**rbsD (D-ribose pyranase) in Staphylococcus aureus [Q2FK01]**

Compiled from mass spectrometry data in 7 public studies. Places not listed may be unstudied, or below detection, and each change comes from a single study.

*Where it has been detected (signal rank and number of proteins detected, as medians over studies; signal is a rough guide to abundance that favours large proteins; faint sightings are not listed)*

cultured cells	rank 950 of 1500 (3 studies, 780 to 1000)

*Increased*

cells of Staphylococcus aureus USA300 LAC grown in TSB; 6 h vs 3 h of growth: 3.9x (n=4)
cells of Staphylococcus aureus USA300 LAC grown in TSB; 16 h vs 3 h of growth: 4.4x (n=4)
secreted proteins from Staphylococcus aureus USA300 LAC cultures grown in TSB; 16 h vs 3 h of growth: quantified only in 16 h (n=4)
Staphylococcus aureus JE2 (MRSA) cultures grown on agar; growth on bovine serum vs growth on BHI: 2x (n=5)

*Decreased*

S. aureus Newman cultured in TSB; crizotinib (0.5x MIC, 2 h) vs untreated: 3.1x (n=3)
Staphylococcus aureus USA300 Lac (JE2) cells; 6 µM L15 (5 h) vs DMSO: 2.1x (n=4)
Staphylococcus aureus JE2 (MRSA) cultures grown on agar; growth in milk vs growth on BHI: 2.7x (n=5)
Staphylococcus aureus JE2 (MRSA) cultures grown on agar; growth in milk vs growth on bovine serum: 5.5x (n=5)